Title: Crygc (Gamma-crystallin C), Mus musculus [Q61597]

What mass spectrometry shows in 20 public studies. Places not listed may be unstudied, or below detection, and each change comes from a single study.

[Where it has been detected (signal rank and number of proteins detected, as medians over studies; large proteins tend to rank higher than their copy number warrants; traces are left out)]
lens fiber cells | no. 4 of 2300 (1 study)
lens | no. 8 of 3100 (2 studies, 8 to 9)
cornea | no. 92 of 1100 (1 study)
cornea (Mus musculus with Homo sapiens) | no. 210 of 830 (1 study)
retina | no. 770 of 4500 (10 studies, middle half 460 to 1200)
sperm | no. 910 of 4600 (2 studies, 600 to 1200)
thoracic aorta | no. 3100 of 7900 (1 study)
neural retina | no. 2700 of 5300 (1 study)

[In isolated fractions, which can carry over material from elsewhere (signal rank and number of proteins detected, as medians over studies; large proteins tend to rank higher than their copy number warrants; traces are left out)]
lens, membranes | no. 8 of 330 (1 study)
lens, cytoskeleton | no. 24 of 200 (1 study)

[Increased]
postnatal day 1 vs embryonic day 15.5, wild type — whole lenses of postnatal day 1 C57BL/6J mice vs whole lenses of embryonic day 15.5 C57BL/6J mice — 4.6× (n=3)
postnatal day 30 vs postnatal day 1, wild type — whole lenses of postnatal day 30 C57BL/6J mice vs whole lenses of postnatal day 1 C57BL/6J mice — 4.7× (n=3)

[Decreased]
K6W-Ub transgenic vs wild type, at postnatal day 1 — whole lenses of postnatal day 1 C57BL/6J mice — 3× (n=3)